== Rattus norvegicus Protein transport protein SEC23 (Sec23a) ==

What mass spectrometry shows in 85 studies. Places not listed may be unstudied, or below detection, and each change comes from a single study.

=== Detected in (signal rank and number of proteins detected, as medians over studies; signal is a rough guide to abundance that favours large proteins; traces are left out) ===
* periodontal ligament	rank 120 of 600 (1 study)
* ovary	rank 290 of 2400 (1 study)
* cardiac fibroblasts	rank 340 of 2800 (1 study)
* neurointermediate lobe of pituitary	rank 570 of 7400 (2 studies, 470 to 660)
* cultured neuronal cells	rank 640 of 6300 (1 study)
* astrocytes	rank 380 of 2200 (2 studies, 330 to 430)
* oligodendrocyte precursor cells	rank 480 of 3400 (1 study)
* cardiomyocyte-neuron co-culture	rank 420 of 2500 (1 study)
* right atrium	rank 720 of 5700 (1 study)
* left atrium	rank 720 of 5600 (1 study)
* bone marrow mesenchymal stromal cells	rank 830 of 7300 (1 study)
* biotube graft	rank 420 of 1600 (1 study)
* cardiomyocytes	rank 680 of 4000 (3 studies, 590 to 1700)
* cochlea	rank 510 of 2000 (1 study)
* cortical neurons	rank 670 of 3300 (2 studies, 600 to 750)
* ependymal cells	rank 410 of 1100 (1 study)
* liver	rank 760 of 3500 (9 studies, middle half 550 to 830)
* lung	rank 1100 of 7600 (2 studies, 880 to 1400)
* primitive heart tube	rank 1100 of 7100 (1 study)
* cerebellum molecular layer	rank 970 of 5100 (1 study)
* spinal cord	rank 1100 of 6700 (2 studies, 630 to 1600)
* cerebral cortex	rank 870 of 3900 (1 study)
* frontal cortex	rank 1000 of 5800 (2 studies, 1000 to 1100)
* thymus	rank 870 of 3800 (1 study)
* medial amygdala	rank 950 of 4500 (1 study)
* left ventricle	rank 1000 of 5400 (1 study)
* right ventricle	rank 1000 of 5300 (1 study)
* C6 cells	rank 400 of 770 (1 study)
* prostate	rank 1000 of 3900 (1 study)
* RCS cells	rank 930 of 3400 (1 study)
* primary hepatocytes	rank 750 of 2200 (1 study)
* visual cortex	rank 730 of 1900 (1 study)
* cerebellar white matter	rank 1200 of 4900 (1 study)
* NR8383 cells	rank 1300 of 6000 (1 study)
* kidney	rank 1500 of 7300 (3 studies, 1400 to 1500)
* nucleus accumbens	rank 1400 of 5900 (2 studies, 1200 to 1600)
* brain	rank 1100 of 3600 (4 studies, 740 to 1600)
* hippocampus	rank 1300 of 4400 (9 studies, middle half 980 to 1500)
* heart primordium	rank 1600 of 7200 (1 study)
* PC12 cells	rank 1200 of 3700 (2 studies, 630 to 1800)
* medial prefrontal cortex	rank 1300 of 4500 (1 study)
* neocortex	rank 1200 of 3300 (1 study)
* heart	rank 1400 of 4400 (7 studies, 550 to 1600)
* submandibular gland	rank 1500 of 4700 (1 study)
* cerebrospinal fluid	rank 680 of 990 (1 study)
* spinal dorsal horn	rank 910 of 1700 (1 study)
* trigeminal ganglion	rank 1600 of 4800 (1 study)
* skeletal muscle	rank 1300 of 3400 (1 study)
* heart left ventricle	rank 1300 of 3300 (4 studies, 640 to 1600)
* testis	rank 1700 of 4400 (2 studies, 1200 to 2100)
* R28 cells	rank 1700 of 4200 (1 study)
* atrial cardiomyocytes	rank 1700 of 4400 (1 study)
* colon	rank 1100 of 1800 (1 study)
* kidney tubules	rank 2100 of 5900 (1 study)
* glomerulus	rank 2200 of 6200 (1 study)
* spermatids	rank 2300 of 4200 (1 study)
* spermatocytes	rank 2600 of 4300 (1 study)
* Sertoli cells	rank 2900 of 4400 (1 study)
* INS-1E cells	rank 4400 of 10000 (1 study)

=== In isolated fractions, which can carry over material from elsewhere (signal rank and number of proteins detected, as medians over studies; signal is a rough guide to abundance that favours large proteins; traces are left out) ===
* cardiomyocytes, membranes and myofilaments	rank 300 of 1500 (1 study)
* cultured neuronal cells, culture medium	rank 440 of 2900 (1 study)
* liver, microsomes	rank 670 of 5400 (1 study)
* frontal cortex, synaptosomes	rank 1100 of 6700 (1 study)
* L6 myoblasts, membranes	rank 1300 of 6200 (1 study)

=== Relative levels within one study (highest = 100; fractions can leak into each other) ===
* fractions of INS-1E cells: cytoplasm 100, nucleus 65, whole 63, membranes 31

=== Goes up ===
* myocardial infarction vs sham operation, 15 days after operation, in heart tissue of rats: quantified only in MI day 15 (n=3)

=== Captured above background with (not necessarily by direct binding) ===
* AKAP2 immunoprecipitation vs control IgG, in anti-AKAP2 immunoprecipitations from primary rat cardiac fibroblasts: 6.2-fold (n=3)

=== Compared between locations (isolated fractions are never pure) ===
* brain vs liver, in Rattus norvegicus: 1.5-fold lower (n=3)
* cardiac fibroblasts vs cardiomyocytes, in Rattus norvegicus: 1.7-fold higher (n=3)
* membrane fraction vs total lysate, in Rattus norvegicus INS-1E cells: 2.5-fold lower (n=3)
* kidney vs liver, in Rattus norvegicus: 1.8-fold lower (n=3)
* left atrium vs left ventricle, in heart tissue of rats: 1.5-fold higher (n=3)
* right atrium vs right ventricle, in heart tissue of rats: 1.6-fold higher (n=3)
* testis vs liver, in Rattus norvegicus: 1.5-fold lower (n=3)